# Danio rerio cel.1 Carboxylic ester hydrolase

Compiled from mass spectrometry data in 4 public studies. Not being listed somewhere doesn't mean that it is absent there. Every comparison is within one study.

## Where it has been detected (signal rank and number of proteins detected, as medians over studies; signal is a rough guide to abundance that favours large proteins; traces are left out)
  gut; rank 250 of 480 (1 study)
  testis; rank 520 of 1100 (1 study)
  liver; rank 1200 of 3000 (2 studies, 430 to 2000)
  sperm; rank 3100 of 4700 (1 study)